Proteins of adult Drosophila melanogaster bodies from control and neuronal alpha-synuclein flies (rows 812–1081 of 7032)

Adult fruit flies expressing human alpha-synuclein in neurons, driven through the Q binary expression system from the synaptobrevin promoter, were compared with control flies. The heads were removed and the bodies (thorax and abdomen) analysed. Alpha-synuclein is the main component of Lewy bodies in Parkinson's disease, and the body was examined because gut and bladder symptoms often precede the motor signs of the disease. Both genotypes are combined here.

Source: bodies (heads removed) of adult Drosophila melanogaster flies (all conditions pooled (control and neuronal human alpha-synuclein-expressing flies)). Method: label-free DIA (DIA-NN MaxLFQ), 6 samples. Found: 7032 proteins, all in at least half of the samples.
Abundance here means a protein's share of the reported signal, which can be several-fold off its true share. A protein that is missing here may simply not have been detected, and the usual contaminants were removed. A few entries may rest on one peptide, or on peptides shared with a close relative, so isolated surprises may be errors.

Vps13 – Intermembrane lipid transfer protein Vps13 [A1Z713]; 160 ppm
Dmel\CG18180 – Peptidase S1 domain-containing protein [Q9VT25]; 160 ppm
Prosbeta7 – Proteasome subunit beta type-4 [Q9VNA5]; 160 ppm
fiz – Fezzik, isoform A [Q9VY04]; 160 ppm
Sph35 – Phenoloxidase-activating factor 2 [Q9VL01]; 160 ppm
MIP08535 – SCP domain-containing protein [Q2PDZ4]; 160 ppm
Baldspot – Very long chain fatty acid elongase 6 [Q9VV87]; 160 ppm
dokb – RH45712p [Q9VU75]; 160 ppm
Dmel\CG5044 – 3-hydroxyisobutyryl-CoA hydrolase, mitochondrial [Q86BP1]; 160 ppm
BEST:GH25016 – RE42475p [Q8SYQ4]; 160 ppm
CG5839 – Aminopeptidase [Q8SWX4]; 160 ppm
bor – ATPase family AAA domain-containing protein 3A homolog [Q9VEX6]; 160 ppm
CG10057 – LD36051p [Q9VBX4]; 160 ppm
Dmel\CG1532 – Glyoxalase domain-containing protein 4 [Q9VRD4]; 160 ppm
Tep4 – Thioester-containing protein 4, isoform C [M9PDR0]; 160 ppm
vir-1 – FI07211p [Q0E8R1]; 160 ppm
Sec61beta – Protein transport protein Sec61 subunit beta [Q7JZN0]; 160 ppm
Adss – Adenylosuccinate synthetase [Q9Y0Y2]; 160 ppm
Tspo – GH02075p [Q9VPR1]; 160 ppm
eIF2alpha – Eukaryotic translation initiation factor 2 subunit 1 [P41374]; 160 ppm
hts – Protein hu-li tai shao [Q02645]; 160 ppm
BcDNA:RH09070 – RH09070p [Q9W4U2]; 160 ppm
bai – Transmembrane emp24 domain-containing protein bai [Q8SXY6]; 160 ppm
Swim – RE01730p [Q7JWQ7]; 160 ppm
Dmel\CG1578 – ATP-binding domain-containing protein 4 [Q8MRI4]; 160 ppm
Dmel\CG10467 – Aldose 1-epimerase [Q9VRU1]; 160 ppm
CREG – Cellular repressor of E1A-stimulated genes, isoform A [Q9VEK7]; 160 ppm
Pp2A-29B – Serine/threonine-protein phosphatase PP2A 65 kDa regulatory subunit [P36179]; 160 ppm
Gyg – Glycogenin, isoform E [A0A0B4LFW5]; 160 ppm
Dmel\CG9254 – AT30085p [Q9VJW8]; 160 ppm
Cubn – Cubilin homolog [Q9W332]; 160 ppm
Ssrp – FACT complex subunit Ssrp1 [Q05344]; 150 ppm
Sply – Sphingosine-1-phosphate lyase [Q9V7Y2]; 150 ppm
bel – ATP-dependent RNA helicase bel [Q9VHP0]; 150 ppm
Eaat1 – Amino acid transporter [A0A6H2EJK0]; 150 ppm
Tmem214 – AT01533p [Q9VKM7]; 150 ppm
Inos – Inositol-3-phosphate synthase [O97477]; 150 ppm
Mipp1 – Multiple inositol polyphosphate phosphatase 1 [Q9VV72]; 150 ppm
CT33083 – IP11925p [Q9VBT8]; 150 ppm
RyR – Ryanodine receptor [Q24498]; 150 ppm
Dmel\CG15117 – Beta-glucuronidase [A1ZBG9]; 150 ppm
ClpX – Caseinolytic protease chaperone subunit, isoform C [A0A0B4LID7]; 150 ppm
Rh50 – Rh50, isoform D [A0A6M3Q9I2]; 150 ppm
Karybeta3 – FI07923p [Q9VN44]; 150 ppm
LanB1 – Laminin subunit beta-1 [P11046]; 150 ppm
comt – Vesicle-fusing ATPase 1 [P46461]; 150 ppm
Ugt36D1 – UDP-glucuronosyltransferase [Q9VJ46]; 150 ppm
Acp29AB – Accessory gland protein Acp29AB [O46197]; 150 ppm
Dmel\CG9498 – FI04444p [Q9VMF0]; 150 ppm
Acp62F – Accessory gland protein Acp62F [O46202]; 150 ppm
Hykk – Hydroxylysine kinase [Q9VJ68]; 150 ppm
ND-ACP – Acyl carrier protein, mitochondrial [Q94519]; 150 ppm
FipoQ – F-box involved in polyQ pathogenesis, isoform A [Q9VAK7]; 150 ppm
vkg – Viking, isoform A [Q9VMV5]; 150 ppm
Syp – Syncrip, isoform Q [A0A0B4KHI4]; 150 ppm
Dmel\CG11980 – RE51612p [Q8INP9]; 150 ppm
Urod – Uroporphyrinogen decarboxylase [Q9V595]; 150 ppm
Dmel\CG9953 – Serine protease K12H4.7 [Q9VS02]; 150 ppm
Pp1alpha-96A – Serine/threonine-protein phosphatase alpha-1 isoform [P48461]; 150 ppm
S-Lap4 – Cysteinylglycine-S-conjugate dipeptidase [Q95R35]; 150 ppm
CG16933 – Uncharacterized protein, isoform A [Q8IPX4]; 150 ppm
Dmel\CG2004 – LD10016p [Q9W3C3]; 150 ppm
Nrg – Neuroglian [P20241]; 150 ppm
Dmel\CG6357 – Cathepsin propeptide inhibitor domain-containing protein [A1Z9I0]; 150 ppm
Dmel\CG2076 – RH72958p [Q9VZ34]; 150 ppm
Pka-R1 – cAMP-dependent protein kinase type I regulatory subunit [P16905]; 150 ppm
CG31063 – Uridine diphosphate glucose pyrophosphatase NUDT14 [Q9VB64]; 150 ppm
Mal-B2 – Maltase B2, isoform E [A0A4P1SA55]; 150 ppm
Nt5b – 5' nucleotidase B, isoform G [Q9VWV5]; 150 ppm
aqrs – Aquarius [Q9VAT7]; 150 ppm
eIF2gamma – Eukaryotic translation initiation factor 2 subunit 3 [Q24208]; 150 ppm
RpL22-like – Large ribosomal subunit protein eL22 [Q9W1T1]; 150 ppm
tmod – Tropomodulin, isoform N [A0A0B4K6N4]; 150 ppm
Tsp42Ed – Tetraspanin [Q7JWV7]; 150 ppm
DCTN1-p150 – Dynactin subunit 1 [P13496]; 150 ppm
Ech1 [Q9W5W8]; 150 ppm
Bacc – Bacchus [Q9VQF7]; 140 ppm
ND-15 – Complex I-15 kDa [Q7K1C0]; 140 ppm
Dmel\CG5506 – LP12049p [Q9VVM2]; 140 ppm
dlg1 – Disks large 1 tumor suppressor protein [P31007]; 140 ppm
Dmel\CG30069 – SAXO downstream of blistered [A1Z9M5]; 140 ppm
anon-WO0172774.89 – Uncharacterized protein, isoform A [Q9VTY2]; 140 ppm
Rpt2 – 26S proteasome regulatory subunit 4 [P48601]; 140 ppm
DMG8-chr3R.40.015-MIP08885 – Uncharacterized protein, isoform D [A0A6F7TBF5]; 140 ppm
Dmel\CG4984 – FI18012p1 [E1JGK3]; 140 ppm
Acbp2 – Acyl-CoA-binding protein homolog [P42281]; 140 ppm
Dmel\CG8768 – GH17516p [Q8T0N5]; 140 ppm
13506 – FI23916p1 [Q9W259]; 140 ppm
mt:ND4 – NADH-ubiquinone oxidoreductase chain 4 [P18931]; 140 ppm
Dmel\CG8993 – GEO01508p1 [Q9W022]; 140 ppm
Su(P) – Microsomal prostaglandin E synthase 2 [Q9V420]; 140 ppm
rhea – Rhea, isoform B [Q9VSL8]; 140 ppm
Grx1 – Glutaredoxin-2, mitochondrial [Q9VVT6]; 140 ppm
snu – Snustorr, isoform A [Q9VAU1]; 140 ppm
sxc – Protein O-GlcNAc transferase [Q7KJA9]; 140 ppm
EP(2)2054 – RNA helicase [A1Z9K0]; 140 ppm
Adk2 – Adenosine kinase [Q9VU38]; 140 ppm
Opa1 – Dynamin-like 120 kDa protein, form S1 [A1Z9N0]; 140 ppm
Rpn6 – 26S proteasome non-ATPase regulatory subunit 11 [Q7KLV9]; 140 ppm
alphaCOP – Coatomer subunit alpha [Q9W0B8]; 140 ppm
Gart – Trifunctional purine biosynthetic protein adenosine-3 [P00967]; 140 ppm
Rpn7 – 26S proteasome non-ATPase regulatory subunit 6 [Q9V3G7]; 140 ppm
AMPdeam – AMP deaminase [X2JEY5]; 140 ppm
Hsp27 – Heat shock protein 27 [P02518]; 140 ppm
Arl8 – ADP-ribosylation factor-like protein 8 [Q9VHV5]; 140 ppm
CPT2 – Carnitine palmitoyltransferase 2 [Q9VZW7]; 140 ppm
Dmel\CG15531 – Fatty acid desaturase domain-containing protein [Q9VA93]; 140 ppm
Dmel\CG13284 – RE48687p [Q8IGQ3]; 140 ppm
Dmel\CG9997 – Uncharacterized protein, isoform A [Q9VAT8]; 140 ppm
GstO3 – Glutathione S transferase O3 [Q9VSL2]; 140 ppm
Rpn10 – 26S proteasome non-ATPase regulatory subunit 4 [P55035]; 140 ppm
RpL36A – IP17351p [Q9VLT7]; 140 ppm
scb – Integrin alpha-PS3 [O44386]; 140 ppm
vib – Vibrator, isoform B [A0A0B4KGG5]; 140 ppm
B52 – Serine-arginine protein 55 [P26686]; 140 ppm
CaBP1 – Protein disulfide-isomerase A6 homolog [Q9V438]; 140 ppm
CCT8 – CCT-theta [Q7K3J0]; 140 ppm
OstDelta – Dolichyl-diphosphooligosaccharide--protein glycosyltransferase subunit 2 [Q7K110]; 140 ppm
Spase25 – Signal peptidase complex subunit 2 [Q9VYY2]; 140 ppm
Dmel\CG9663 – GH24286p [Q8MRL3]; 140 ppm
CG14481 – Uncharacterized protein [A1ZAX7]; 140 ppm
e(y)3 – Supporter of activation of yellow protein [Q9VWF2]; 140 ppm
Fum2 – Fumarate hydratase [Q9W3X5]; 140 ppm
Mtp – Microsomal triacylglycerol transfer protein [Q9VIH3]; 140 ppm
ttm50 – Mitochondrial import inner membrane translocase subunit TIM50-C [Q9W4V8]; 140 ppm
Hexo2 – Beta-N-acetylhexosaminidase [Q9W3C4]; 130 ppm
Dmel\CG33340 – AT20732p [Q8IMW8]; 130 ppm
NLaz – Neural lazarillo, isoform B [M9PBN2]; 130 ppm
flw – Serine/threonine-protein phosphatase beta isoform [P48462]; 130 ppm
mys – Integrin beta-PS [P11584]; 130 ppm
Abcd3 – ATP-binding cassette sub-family D member 3 [Q9VWC8]; 130 ppm
cmtr2 – Cap-specific mRNA (nucleoside-2'-O-)-methyltransferase 2 [Q9UAS6]; 130 ppm
anon-WO0140519.33 – Uncharacterized protein, isoform E [B7Z0M7]; 130 ppm
Dmel\CG5793 – oxaloacetate tautomerase [Q9VDE2]; 130 ppm
eIF3b – Eukaryotic translation initiation factor 3 subunit B [Q0E940]; 130 ppm
Spn43Ab – FI01422p [A1Z6V5]; 130 ppm
Dmel\CG3270 – FAD-dependent oxidoreductase domain-containing protein 1 [A1Z6N5]; 130 ppm
Sfp24C1 – Seminal fluid protein 24C1 [E1JHS6]; 130 ppm
Dmel\CG5023 – GH21596p [Q9I7J0]; 130 ppm
Arp1 – Actin-related protein 1 [P45889]; 130 ppm
mesh – Protein mesh [Q0KHY3]; 130 ppm
Dmel\CG2915 – Zinc carboxypeptidase A 1 [Q0E9F9]; 130 ppm
Sps1 – Inactive selenide, water dikinase-like protein [O18373]; 130 ppm
Cyp12a4 – Probable cytochrome P450 12a4, mitochondrial [Q9VE00]; 130 ppm
Spn28Da – Serpin 28Da [Q0E8V6]; 130 ppm
Rpt1 – 26S proteasome regulatory subunit 7 [Q7KMQ0]; 130 ppm
Dmel\CG7675 – Uncharacterized protein, isoform B [Q9VE80]; 130 ppm
RhoGDI – Rho GDP-dissociation inhibitor 3 [Q9VW59]; 130 ppm
betaCOP – Coatomer subunit beta [P45437]; 130 ppm
pepCG10602 – Leukotriene A(4) hydrolase [Q9VJ39]; 130 ppm
Cyp6a23 – Probable cytochrome P450 6a23 [Q9V771]; 130 ppm
Fib – rRNA 2'-O-methyltransferase fibrillarin [Q9W1V3]; 130 ppm
Rpt4 – Regulatory particle triple-A ATPase 4 [Q9W414]; 130 ppm
Rab5 – Ras-related protein Rab5 [Q9V3I2]; 130 ppm
Myo61F – Unconventional myosin IC [Q23979]; 130 ppm
atilla – Protein quiver [Q9VK99]; 130 ppm
Cpr49Aa – Cuticular protein 49Aa [A8DRW0]; 130 ppm
Sec13 – Protein SEC13 homolog [Q9V3J4]; 130 ppm
Rab8 – LD44762p [O18338]; 130 ppm
COX7A – Cytochrome c oxidase subunit 7A, mitochondrial [Q9VHS2]; 130 ppm
Coq5 – 2-methoxy-6-polyprenyl-1,4-benzoquinol methylase, mitochondrial [Q9VYF8]; 130 ppm
RpL29 – Large ribosomal subunit protein eL29 [Q24154]; 130 ppm
Dmel\CG3420 – RE40412p [Q8SYQ8]; 130 ppm
gi21430910 – Uncharacterized protein [Q86BL9]; 130 ppm
fax – Failed axon connections [Q95RI5]; 130 ppm
Fkbp59 – FK506-binding protein 59 [Q9VL78]; 130 ppm
Cyp12d1-p – Probable cytochrome P450 12d1 proximal, mitochondrial [P82712]; 130 ppm
Letm1 – Mitochondrial proton/calcium exchanger protein [P91927]; 130 ppm
Pka-R2 – cAMP-dependent protein kinase type II regulatory subunit [P81900]; 130 ppm
Nlp – Nucleoplasmin-like protein [Q27415]; 130 ppm
Nfs1 – Cysteine desulfurase, mitochondrial [Q9VKD3]; 130 ppm
Dmel\CG2064 – NADP-retinol dehydrogenase [A1Z729]; 130 ppm
CG117799 – Mitochondrial import inner membrane translocase subunit TIM44 [Q9VDZ7]; 130 ppm
Mtap – S-methyl-5'-thioadenosine phosphorylase [Q9V813]; 130 ppm
TFAM – Mitochondrial transcription factor A, isoform B [Q86BR8]; 130 ppm
Uros1 – Hydroxymethylbilane hydrolyase [cyclizing] [Q9W3B3]; 130 ppm
Dhpr – Dihydropteridine reductase [Q9VSU6]; 130 ppm
CAP – CAP, isoform AC [A0A6M3QH40]; 130 ppm
betaTry – Trypsin beta [P35004]; 120 ppm
Sfp24Bd – Seminal fluid protein 24Bd [E1JHS1]; 120 ppm
Dmel\CG9360 – RH17287p [Q9VYU9]; 120 ppm
Jabba – Jabba, isoform C [B7YZK5]; 120 ppm
BcDNA:GH08902 – Aldose 1-epimerase [Q8MR63]; 120 ppm
bif – Bifocal, isoform F [M9PHA0]; 120 ppm
TyrRS – Tyrosine--tRNA ligase [Q9VV60]; 120 ppm
sdk – Protein sidekick [O97394]; 120 ppm
Rpn9 – 26S proteasome non-ATPase regulatory subunit 13 [Q7KMP8]; 120 ppm
Gclm – GCS light chain [Q9VCW6]; 120 ppm
Ctl1 – Choline transporter-like 1 [Q9VZE7]; 120 ppm
Ugt302C1 – GM04645p [Q9VGT3]; 120 ppm
Dmel\CG7966 – Methanethiol oxidase [Q9VFZ4]; 120 ppm
stck – LIM domain-containing protein [Q8INQ9]; 120 ppm
Mo25 – Protein Mo25 [P91891]; 120 ppm
Cyp28d1 – Probable cytochrome P450 28d1 [Q9VMT5]; 120 ppm
anon-WO0140519.78 – GH07855p [Q7K2U6]; 120 ppm
Nopp140 – Nopp140, isoform E [M9PFZ1]; 120 ppm
Jwa – PRA1 family protein [Q9VJ59]; 120 ppm
Hacl – 2-hydroxyacyl-CoA lyase [Q7K3B7]; 120 ppm
Dmel\CG5089 – GH06435p [Q8T0U2]; 120 ppm
GC1 – Glutamate carrier 1, isoform A [Q9VGF7]; 120 ppm
Pka-C1 – cAMP-dependent protein kinase catalytic subunit 1 [P12370]; 120 ppm
trmt44 – Probable tRNA (uracil-O(2)-)-methyltransferase [Q9VHB9]; 120 ppm
eIF3h – Eukaryotic translation initiation factor 3 subunit H [Q9U9Q4]; 120 ppm
Dmel\CG3397 – GH17980p [Q9VGF1]; 120 ppm
CCT2 – CCT-beta [Q9W392]; 120 ppm
Rpn5 – GH11341p [Q9V3Z4]; 120 ppm
LanA – Laminin subunit alpha [Q00174]; 120 ppm
Sip1 – GH04176p [Q7K5M6]; 120 ppm
Asph – Aspartyl beta-hydroxylase, isoform L [A0A0B4KFS5]; 120 ppm
Agpat4 – 1-Acylglycerol-3-phosphate O-acyltransferase 4, isoform A [Q9VV49]; 120 ppm
Sardh – Sarcosine dehydrogenase [A1ZAZ2]; 120 ppm
Kr-h2 – Krueppel homolog 2 [Q9V447]; 120 ppm
eIF3a – Eukaryotic translation initiation factor 3 subunit A [Q9VN25]; 120 ppm
Hpd – 4-hydroxyphenylpyruvate dioxygenase [Q9VPF3]; 120 ppm
CT42567 – Putative inorganic phosphate cotransporter [Q5BIE4]; 120 ppm
bgm – Very long-chain-fatty-acid--CoA ligase bubblegum [Q9V3S9]; 120 ppm
Dmel\CG8837 – IP12678p [Q9VQN9]; 120 ppm
Dmel\CG11771 – LD37516p [Q9VC06]; 120 ppm
Scsalpha2 – Succinate--CoA ligase [Q9VDW7]; 120 ppm
Dmel\CG6415 – Aminomethyltransferase [Q9VKR4]; 120 ppm
Rab6 – Ras-related protein Rab6 [O18334]; 120 ppm
vig – LD07162p [Q9V426]; 120 ppm
Cyp4ac2 – Probable cytochrome P450 4ac2 [Q9VMS8]; 120 ppm
Sfp24Ba – GEO10356p1 [B9EQU3]; 120 ppm
Src64B – Tyrosine-protein kinase Src64B [P00528]; 120 ppm
gudu – Armadillo repeat-containing protein gudu [Q9VM21]; 120 ppm
Sfp78E – Seminal fluid protein 78E, isoform B [M9PG65]; 120 ppm
Ntf-2 – NTF2-related export protein [Q9VRD6]; 120 ppm
Reg-2 – Rhythmically expressed gene 2 protein [Q94915]; 120 ppm
DnaJ-1 – DnaJ protein homolog 1 [Q24133]; 120 ppm
Gnmt – Glycine N-methyltransferase [Q9VG42]; 120 ppm
Usp14 – Ubiquitin carboxyl-terminal hydrolase [Q9VKZ8]; 120 ppm
Gpdh3 – Glycerol-3-phosphate dehydrogenase [Q8IN06]; 120 ppm
Dmel\CG30339 – RE54230p [Q8SXR4]; 120 ppm
Ucp4A – RH64870p [Q9VX14]; 120 ppm
CCT1 – T-complex protein 1 subunit alpha [P12613]; 120 ppm
bs13c01.y1 – Mitochondrial 18 kDa protein [Q9VX02]; 120 ppm
Dmel\CG4115 – LD12305p [Q9VGA3]; 120 ppm
GlyRS – Glycine--tRNA ligase [Q9VUK8]; 120 ppm
AsnRS – Asparagine--tRNA ligase [Q9V434]; 120 ppm
Hsc70-1 – Heat shock 70 kDa protein cognate 1 [P29843]; 120 ppm
LamC – Lamin-C [Q03427]; 120 ppm
Rbp6 – RNA-binding protein Musashi homolog Rbp6 [Q9VVE5]; 120 ppm
CG8775 – glutamyl aminopeptidase [Q8INH6]; 120 ppm
CG1354 – Obg-like ATPase 1 [Q8SWU7]; 120 ppm
Qsox3 – Sulfhydryl oxidase [Q9VD62]; 120 ppm
CCT3 – T-complex protein 1 subunit gamma [P48605]; 120 ppm
Cyt-b5 – Cytochrome b5 [Q9V4N3]; 120 ppm
Rpt3 – 26S proteasome regulatory complex subunit p48A [Q9V405]; 120 ppm
RPA1 – Replication protein A 70 kDa DNA-binding subunit [Q24492]; 120 ppm
Rac1 – Ras-related protein Rac1 [P40792]; 110 ppm
Agxt – Alanine--glyoxylate aminotransferase [Q9W3Z3]; 110 ppm
Dmel\CG10550 – Uncharacterized protein, isoform B [Q9VBS7]; 110 ppm
Mal-A8 – Maltase A8 [A1Z7F3]; 110 ppm
Ugt37D1 – FI03416p [Q9VJH8]; 110 ppm
primo-1 – Low molecular weight phosphotyrosine protein phosphatase 1 [P82890]; 110 ppm
klhl10 – AT19737p [Q6GKZ1]; 110 ppm
Sh3beta – SH3 domain-binding glutamic acid-rich protein homolog [Q9NFP5]; 110 ppm
Eb1 – Eb1, isoform F [A1Z6P3]; 110 ppm
bsf – Bicoid stability factor [Q9VJ86]; 110 ppm
atl – Atlastin [Q9VC57]; 110 ppm
CG17022 – Uncharacterized protein [Q9VLB4]; 110 ppm
Stt3B – Dolichyl-diphosphooligosaccharide--protein glycotransferase [Q9XZ53]; 110 ppm
ctp – Dynein light chain 1, cytoplasmic [Q24117]; 110 ppm
smt3 – Small ubiquitin-related modifier [O97102]; 110 ppm
Dmel\CG8128 – FI03680p [Q9VXR9]; 110 ppm
Vha14-1 – V-type proton ATPase subunit F 1 [Q24583]; 110 ppm
ND-B14.5A – Complex I-B14.5a [O97418]; 110 ppm
Rpt5 – 26S proteasome regulatory complex subunit p50 [Q9V3V6]; 110 ppm
Dmel\CG6454 – Uncharacterized protein, isoform C [Q8IMW9]; 110 ppm